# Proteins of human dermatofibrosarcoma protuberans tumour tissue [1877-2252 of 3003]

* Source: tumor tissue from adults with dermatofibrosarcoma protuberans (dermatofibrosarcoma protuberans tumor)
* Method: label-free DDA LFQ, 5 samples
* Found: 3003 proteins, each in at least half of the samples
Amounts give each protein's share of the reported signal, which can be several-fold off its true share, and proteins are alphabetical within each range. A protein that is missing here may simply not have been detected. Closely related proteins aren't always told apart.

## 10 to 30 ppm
symbol	protein_name
ABCA6	ATP-binding cassette sub-family A member 6
ACAA1	3-ketoacyl-CoA thiolase, peroxisomal
ACAD9	Complex I assembly factor ACAD9, mitochondrial
ACOT13	Acyl-coenzyme A thioesterase 13
ACP2	Lysosomal acid phosphatase
ACSL1	Long-chain-fatty-acid--CoA ligase 1
ACSS2	Acetyl-coenzyme A synthetase, cytoplasmic
ADARB1	Double-stranded RNA-specific editase 1
ADIPOQ	Adiponectin
AFAP1	Actin filament-associated protein 1
AGFG1	Arf-GAP domain and FG repeat-containing protein 1
AIDA	Axin interactor, dorsalization-associated protein
AKAP13	A-kinase anchor protein 13
AKR1C3	Aldo-keto reductase family 1 member C3
AKTIP	AKT-interacting protein
ALDH16A1	Aldehyde dehydrogenase family 16 member A1
ALDH1L2	Mitochondrial 10-formyltetrahydrofolate dehydrogenase
ALG2	Alpha-1,3/1,6-mannosyltransferase ALG2
AMPD2	AMP deaminase 2
ANO6	Anoctamin-6
ARHGAP25	Rho GTPase-activating protein 25
ARHGAP35	Rho GTPase-activating protein 35
ARHGEF1	Rho guanine nucleotide exchange factor 1
ARHGEF12	Rho guanine nucleotide exchange factor 12
ARL2BP	ADP-ribosylation factor-like protein 2-binding protein
ARMT1	Damage-control phosphatase ARMT1
ARPC1B	Actin-related protein 2/3 complex subunit 1B
ARPC5L	Actin-related protein 2/3 complex subunit 5-like protein
ARPIN	Arpin
ARSA	Arylsulfatase A
ASAP1	Arf-GAP with SH3 domain, ANK repeat and PH domain-containing protein 1
ASCC3	Activating signal cointegrator 1 complex subunit 3
ASPSCR1	Tether containing UBX domain for GLUT4
ATAD3A/ATAD3C/ATAD3B	ATPase family AAA domain-containing protein 3A
ATG3	Ubiquitin-like-conjugating enzyme ATG3
ATG7	Ubiquitin-like modifier-activating enzyme ATG7
ATP5PB	ATP synthase peripheral stalk subunit b, mitochondrial
ATXN2L	Ataxin-2-like protein
B4DLN1	cDNA FLJ60124, highly similar to Mitochondrial dicarboxylate carrier
BAG5	BAG family molecular chaperone regulator 5
BCAM	Basal cell adhesion molecule
BCAT2	Branched-chain-amino-acid aminotransferase, mitochondrial
BPNT2	Golgi-resident adenosine 3',5'-bisphosphate 3'-phosphatase
BRD3	Bromodomain-containing protein 3
BSG	Basigin
BZW2	eIF5-mimic protein 1
C4A	Complement C4-A
C5	Complement C5
C8B	Complement component C8 beta chain
C8G	Complement component C8 gamma chain
CAB39	Calcium-binding protein 39
CACNA2D1	Voltage-dependent calcium channel subunit alpha-2/delta-1
CAMK2G/CAMK2B	Calcium/calmodulin-dependent protein kinase type II subunit gamma
CARM1	Histone-arginine methyltransferase CARM1
CCNY	Cyclin-Y
CD248	Endosialin
CD36	Platelet glycoprotein 4
CDIPT	CDP-diacylglycerol--inositol 3-phosphatidyltransferase
CDK5RAP3	CDK5 regulatory subunit-associated protein 3
CDK6	Cyclin-dependent kinase 6
CDS2	Phosphatidate cytidylyltransferase 2
CDV3	Protein CDV3 homolog
CFAP20	Cilia- and flagella-associated protein 20
CFHR1/CFHR2	Complement factor H-related protein 1
CHAMP1	Chromosome alignment-maintaining phosphoprotein 1
CHCHD3	MICOS complex subunit MIC19
CHID1	Chitinase domain-containing protein 1
CHORDC1	Cysteine and histidine-rich domain-containing protein 1
CLCC1	Chloride channel CLIC-like protein 1
CLEC11A	C-type lectin domain family 11 member A
CLIC2	Chloride intracellular channel protein 2
CLTB	Clathrin light chain B
COLEC12	Collectin-12
COLGALT1	Procollagen galactosyltransferase 1
COMMD2	COMM domain-containing protein 2
COPS7B	COP9 signalosome complex subunit 7b
CPA3	Mast cell carboxypeptidase A
CPOX	Oxygen-dependent coproporphyrinogen-III oxidase, mitochondrial
CPSF1	Cleavage and polyadenylation specificity factor subunit 1
CPT1A	Carnitine O-palmitoyltransferase 1, liver isoform
CPVL	Probable serine carboxypeptidase CPVL
CRYL1	Lambda-crystallin homolog
CSK	Tyrosine-protein kinase CSK
CSNK2A2	Casein kinase II subunit alpha'
CSTF1	Cleavage stimulation factor subunit 1
CTPS1	CTP synthase 1
CTSG	Cathepsin G
CUX1	Homeobox protein cut-like 1
DCAF7	DDB1- and CUL4-associated factor 7
DCAKD	Dephospho-CoA kinase domain-containing protein
DCTN3	Dynactin subunit 3
DDX23	Probable ATP-dependent RNA helicase DDX23
DHRS1	Dehydrogenase/reductase SDR family member 1
DHX38	Pre-mRNA-splicing factor ATP-dependent RNA helicase PRP16
DIS3	Exosome complex exonuclease RRP44
DNAJB1	DnaJ homolog subfamily B member 1
DNAJC10	DnaJ homolog subfamily C member 10
DNAJC3	DnaJ homolog subfamily C member 3
DOCK7	Dedicator of cytokinesis protein 7
DR1	Protein Dr1
DUSP3	Dual specificity protein phosphatase 3
EBF2	Transcription factor COE2
ECI2	Enoyl-CoA delta isomerase 2
ECPAS	Proteasome adapter and scaffold protein ECM29
EEFSEC	Selenocysteine-specific elongation factor
EIF4EBP2	Eukaryotic translation initiation factor 4E-binding protein 2
EIF4G3	Eukaryotic translation initiation factor 4 gamma 3
ELN	Elastin
EML3	Echinoderm microtubule-associated protein-like 3
ENDOD1	Endonuclease domain-containing 1 protein
ERLEC1	Endoplasmic reticulum lectin 1
FAHD1	Oxaloacetate tautomerase FAHD1, mitochondrial
FBLL1	RNA 2'-O-methyltransferase FBLL1
FECH	Ferrochelatase, mitochondrial
FKBP15	FK506-binding protein 15
FLOT1	Flotillin-1
FMO1	Flavin-containing monooxygenase 1
FNDC3A	Fibronectin type-III domain-containing protein 3A
FRMD8	FERM domain-containing protein 8
FUCA1	Tissue alpha-L-fucosidase
FXR2	RNA-binding protein FXR2
GALE	UDP-glucose 4-epimerase
GBA1	Lysosomal acid glucosylceramidase
GCDH	Glutaryl-CoA dehydrogenase, mitochondrial
GFUS	GDP-L-fucose synthase
GMPPA	Mannose-1-phosphate guanylyltransferase regulatory subunit alpha
GMPR2	GMP reductase 2
GOLGA5	Golgin subfamily A member 5
GOLIM4	Golgi integral membrane protein 4
GPD1	Glycerol-3-phosphate dehydrogenase [NAD(+)], cytoplasmic
GPSM1	G-protein-signaling modulator 1
GRWD1	Glutamate-rich WD repeat-containing protein 1
GSDMD	Gasdermin-D
GSDME	Gasdermin-E
GSTM5	Glutathione S-transferase Mu 5
GTF2F2	General transcription factor IIF subunit 2
GUCY1B1	Guanylate cyclase soluble subunit beta-1
HIKESHI	Protein Hikeshi
HLA-DRB1	HLA class II histocompatibility antigen, DRB1 beta chain
HMGB3	High mobility group protein B3
HPF1	Histone PARylation factor 1
HSD17B12	Very-long-chain 3-oxoacyl-CoA reductase
HSPB6	Heat shock protein beta-6
IFIT5	Interferon-induced protein with tetratricopeptide repeats 5
IFT25	Intraflagellar transport protein 25 homolog
IRF2BP2	Interferon regulatory factor 2-binding protein 2
ITGB2	Integrin beta-2
ITPR1	Inositol 1,4,5-trisphosphate-gated calcium channel ITPR1
ITSN1	Intersectin-1
KGD4	Alpha-ketoglutarate dehydrogenase component 4
LAMTOR1	Ragulator complex protein LAMTOR1
LAMTOR3	Ragulator complex protein LAMTOR3
LAMTOR5	Ragulator complex protein LAMTOR5
LARP1	La-related protein 1
LBP	Lipopolysaccharide-binding protein
LEMD3	Inner nuclear membrane protein Man1
LIN7C	Protein lin-7 homolog C
LMF2	Lipase maturation factor 2
LOXL2	Lysyl oxidase homolog 2
LSM14A	Protein LSM14 homolog A
LSP1	Lymphocyte-specific protein 1
LUC7L3	Luc7-like protein 3
LZTFL1	Leucine zipper transcription factor-like protein 1
MAP1A	Microtubule-associated protein 1A
MARCKSL1	MARCKS-related protein
MBNL1	Muscleblind-like protein 1
MDP1	Magnesium-dependent phosphatase 1
MEAK7	MTOR-associated protein MEAK7
MFGE8	Lactadherin
MGLL	Monoglyceride lipase
MGMT	Methylated-DNA--protein-cysteine methyltransferase
MGST3	Glutathione S-transferase 3, mitochondrial
MMP14	Matrix metalloproteinase-14
MMRN2	Multimerin-2
MMUT	Methylmalonyl-CoA mutase, mitochondrial
MTDH	Protein LYRIC
MTR	Methionine synthase
MTX2	Metaxin-2
MYH11	Myosin-11
NAE1	NEDD8-activating enzyme E1 regulatory subunit
NCALD	Neurocalcin-delta
NCAM1	Neural cell adhesion molecule 1
NCDN	Neurochondrin
NDUFA10	NADH dehydrogenase [ubiquinone] 1 alpha subcomplex subunit 10, mitochondrial
NDUFA11	NADH dehydrogenase [ubiquinone] 1 alpha subcomplex subunit 11
NDUFA12	NADH dehydrogenase [ubiquinone] 1 alpha subcomplex subunit 12
NDUFA13	NADH dehydrogenase [ubiquinone] 1 alpha subcomplex subunit 13
NDUFA4	Cytochrome c oxidase subunit NDUFA4
NDUFS5	NADH dehydrogenase [ubiquinone] iron-sulfur protein 5
NDUFS6	NADH dehydrogenase [ubiquinone] iron-sulfur protein 6, mitochondrial
NDUFS8	NADH dehydrogenase [ubiquinone] iron-sulfur protein 8, mitochondrial
NHP2	H/ACA ribonucleoprotein complex subunit 2
NIBAN1	Protein Niban 1
NIT2	Omega-amidase NIT2
NOTCH2	Neurogenic locus notch homolog protein 2
NQO1	NAD(P)H dehydrogenase [quinone] 1
NQO2	Ribosyldihydronicotinamide dehydrogenase [quinone]
NRM	Nurim
NSDHL	Sterol-4-alpha-carboxylate 3-dehydrogenase, decarboxylating
NUCKS1	Nuclear ubiquitous casein and cyclin-dependent kinase substrate 1
NUDT16	U8 snoRNA-decapping enzyme
NUP107	Nuclear pore complex protein Nup107
NUP160	Nuclear pore complex protein Nup160
NUP43	Nucleoporin Nup43
NUP54	Nucleoporin p54
NUP98	Nuclear pore complex protein Nup98-Nup96
OAS2	2'-5'-oligoadenylate synthase 2
OAS3	2'-5'-oligoadenylate synthase 3
OAT	Ornithine aminotransferase, mitochondrial
OPTN	Optineurin
OSBPL1A	Oxysterol-binding protein-related protein 1
OSBPL8	Oxysterol-binding protein-related protein 8
OVCA2	Esterase OVCA2
PABPC4	Polyadenylate-binding protein 4
PANK4	4'-phosphopantetheine phosphatase
PBXIP1	Pre-B-cell leukemia transcription factor-interacting protein 1
PCCA	Propionyl-CoA carboxylase alpha chain, mitochondrial
PCCB	Propionyl-CoA carboxylase beta chain, mitochondrial
PDCD10	Programmed cell death protein 10
PDCD5	Programmed cell death protein 5
PDHA1	Pyruvate dehydrogenase E1 component subunit alpha, somatic form, mitochondrial
PDIA5	Protein disulfide-isomerase A5
PDLIM2	PDZ and LIM domain protein 2
PDPR	Pyruvate dehydrogenase phosphatase regulatory subunit, mitochondrial
PEF1	Peflin
PEX5	Peroxisomal targeting signal 1 receptor
PHC2	Polyhomeotic-like protein 2
PHYKPL	5-phosphohydroxy-L-lysine phospho-lyase
PI4KA	Phosphatidylinositol 4-kinase alpha
PIGS	GPI-anchor transamidase component PIGS
PIP4K2C	Phosphatidylinositol 5-phosphate 4-kinase type-2 gamma
PLCD1	1-phosphatidylinositol 4,5-bisphosphate phosphodiesterase delta-1
PLEKHO2	Pleckstrin homology domain-containing family O member 2
PMM2	Phosphomannomutase 2
PMPCA	Mitochondrial-processing peptidase subunit alpha
PMVK	Phosphomevalonate kinase
POFUT2	GDP-fucose protein O-fucosyltransferase 2
PPCS	Phosphopantothenate--cysteine ligase
PPFIA1	Liprin-alpha-1
PPM1G	Protein phosphatase 1G
PPP1R2	Protein phosphatase inhibitor 2
PPP1R21	Protein phosphatase 1 regulatory subunit 21
PPP1R9B	Neurabin-2
PPP2R5D	Serine/threonine-protein phosphatase 2A 56 kDa regulatory subunit delta isoform
PPWD1	Peptidylprolyl isomerase domain and WD repeat-containing protein 1
PRKAB1	5'-AMP-activated protein kinase subunit beta-1
PRKAG1	5'-AMP-activated protein kinase subunit gamma-1
PRKD2	Serine/threonine-protein kinase D2
PRPF3	U4/U6 small nuclear ribonucleoprotein Prp3
PRPF6	Pre-mRNA-processing factor 6
PSME3	Proteasome activator complex subunit 3
PSMF1	Proteasome inhibitor PI31 subunit
PTGIS	Prostacyclin synthase
PTGR2	Prostaglandin reductase 2
PTPN12	Tyrosine-protein phosphatase non-receptor type 12
PTPN6	Tyrosine-protein phosphatase non-receptor type 6
PTPN9	Tyrosine-protein phosphatase non-receptor type 9
PTPRA	Receptor-type tyrosine-protein phosphatase alpha
PTRH2	Peptidyl-tRNA hydrolase 2, mitochondrial
PXN	Paxillin
PYCR1	Pyrroline-5-carboxylate reductase 1, mitochondrial
PYM1	Partner of Y14 and mago
RAB23	Ras-related protein Rab-23
RABGAP1	Rab GTPase-activating protein 1
RAD23A	UV excision repair protein RAD23 homolog A
RAE1	mRNA export factor RAE1
RANGAP1	Ran GTPase-activating protein 1
RAP2B	Ras-related protein Rap-2b
RAVER1	Ribonucleoprotein PTB-binding 1
RBBP9	Serine hydrolase RBBP9
RBM10	RNA-binding protein 10
RHEB	GTP-binding protein Rheb
RING1	E3 ubiquitin-protein ligase RING1
RNF214	RING finger protein 214
RNMT	mRNA cap guanine-N(7) methyltransferase
RNPS1	RNA-binding protein with serine-rich domain 1
ROR2	Tyrosine-protein kinase transmembrane receptor ROR2
RPE	Ribulose-phosphate 3-epimerase
RPL10	Large ribosomal subunit protein uL16
RPL13AP3/RPL13A	Putative ribosomal protein uL13-like
RPS24	Small ribosomal subunit protein eS24
RPS6KA3	Ribosomal protein S6 kinase alpha-3
RTCA	RNA 3'-terminal phosphate cyclase
RUFY1	RUN and FYVE domain-containing protein 1
SAMD4B	Protein Smaug homolog 2
SAMM50	Sorting and assembly machinery component 50 homolog
SAR1B	Small COPII coat GTPase SAR1B
SDSL	Serine dehydratase-like
SEC14L2	SEC14-like protein 2
SEC16A	Protein transport protein Sec16A
SELENOH	Selenoprotein H
SEPTIN10	Septin-10
SF3A2	Splicing factor 3A subunit 2
SF3B4	Splicing factor 3B subunit 4
SF3B5	Splicing factor 3B subunit 5
SFXN1	Sideroflexin-1
SFXN3	Sideroflexin-3
SGCD	Delta-sarcoglycan
SGCE	Epsilon-sarcoglycan
SGTA	Small glutamine-rich tetratricopeptide repeat-containing protein alpha
SIGMAR1	Sigma non-opioid intracellular receptor 1
SIN3A	Paired amphipathic helix protein Sin3a
SLC25A12	Electrogenic aspartate/glutamate antiporter SLC25A12, mitochondrial
SLC25A5	ADP/ATP translocase 2
SLC27A3	Long-chain fatty acid transport protein 3
SLC44A2	Choline transporter-like protein 2
SMARCD2	SWI/SNF-related matrix-associated actin-dependent regulator of chromatin subfamily D member 2
SMCHD1	Structural maintenance of chromosomes flexible hinge domain-containing protein 1
SNAP29	Synaptosomal-associated protein 29
SNAPIN	SNARE-associated protein Snapin
SNX27	Sorting nexin-27
SNX4	Sorting nexin-4
SON	Protein SON
SPATS2L	SPATS2-like protein
SPECC1L	Cytospin-A
SPR	Sepiapterin reductase
SPTLC1	Serine palmitoyltransferase 1
SRP9	Signal recognition particle 9 kDa protein
SRPRA	Signal recognition particle receptor subunit alpha
STAB1	Stabilin-1
STAG2	Cohesin subunit SA-2
STAT6	Signal transducer and activator of transcription 6
STK24	Serine/threonine-protein kinase 24
STRIP1	Striatin-interacting protein 1
STRN3	Striatin-3
STT3B	Dolichyl-diphosphooligosaccharide--protein glycosyltransferase subunit STT3B
STUB1	E3 ubiquitin-protein ligase CHIP
STX2	Syntaxin-2
STX4	Syntaxin-4
STXBP3	Syntaxin-binding protein 3
SUPT6H	Transcription elongation factor SPT6
SYNJ2BP	Synaptojanin-2-binding protein
TAF15	TATA-binding protein-associated factor 2N
TAX1BP3	Tax1-binding protein 3
TCERG1	Transcription elongation regulator 1
TFCP2	Alpha-globin transcription factor CP2
THBD	Thrombomodulin
THOP1	Thimet oligopeptidase
THRAP3	Thyroid hormone receptor-associated protein 3
THUMPD1	THUMP domain-containing protein 1
TIA1	Cytotoxic granule associated RNA binding protein TIA1
TIMP3	Metalloproteinase inhibitor 3
TMEM205	Transmembrane protein 205
TMEM263	Transmembrane protein 263
TNS2	Tensin-2
TOLLIP	Toll-interacting protein
TOR1AIP2	Torsin-1A-interacting protein 2
TRIO	Triple functional domain protein
TRIP10	Cdc42-interacting protein 4
TXLNA	Alpha-taxilin
TXNDC12	Thioredoxin domain-containing protein 12
UBQLN1	Ubiquilin-1
UBXN1	UBX domain-containing protein 1
UBXN7	UBX domain-containing protein 7
UCHL5	Ubiquitin carboxyl-terminal hydrolase isozyme L5
UMPS	Uridine 5'-monophosphate synthase
UNC119B	Protein unc-119 homolog B
USP15	Ubiquitin carboxyl-terminal hydrolase 15
USP47	Ubiquitin carboxyl-terminal hydrolase 47
VAC14	Protein VAC14 homolog
VASP	Vasodilator-stimulated phosphoprotein
VAV2	Guanine nucleotide exchange factor VAV2
VPS11	Vacuolar protein sorting-associated protein 11 homolog
VPS18	Vacuolar protein sorting-associated protein 18 homolog
WASF2	Actin-binding protein WASF2
WASHC2A	WASH complex subunit 2A
WASHC5	WASH complex subunit 5
WDR5	WD repeat-containing protein 5
WDR77	Methylosome protein WDR77
XPOT	Exportin-T
XRN2	5'-3' exoribonuclease 2
ZC3HAV1	Zinc finger CCCH-type antiviral protein 1
ZC3HAV1L	Zinc finger CCCH-type antiviral protein 1-like
ZNF207	BUB3-interacting and GLEBS motif-containing protein ZNF207
ZNF638	Zinc finger protein 638
ZSCAN18	Zinc finger and SCAN domain-containing protein 18